**get3 (ATPase GET3), Danio rerio [Q6IQE5]**

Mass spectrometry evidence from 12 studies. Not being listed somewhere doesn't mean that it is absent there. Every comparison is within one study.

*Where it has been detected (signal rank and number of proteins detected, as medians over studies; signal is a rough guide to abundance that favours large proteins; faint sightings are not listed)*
brain [#150 of 800 (1 study)]
retina [#400 of 1300 (1 study)]
PAC2 cells [#990 of 6400 (1 study)]
liver [#1100 of 5200 (1 study)]
atrium [#1400 of 5300 (1 study)]
larval trunk [#1500 of 5700 (1 study)]
ventricle [#1400 of 5000 (1 study)]
embryo [#1800 of 5700 (2 studies, 680 to 3000)]
larva [#2000 of 6000 (1 study)]
gastrointestinal tract [#1100 of 1700 (1 study)]
sperm [#2000 of 4700 (1 study)]

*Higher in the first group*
bbs1 knockout vs wild type, in whole eyes of adult zebrafish: 5.3x (n=4)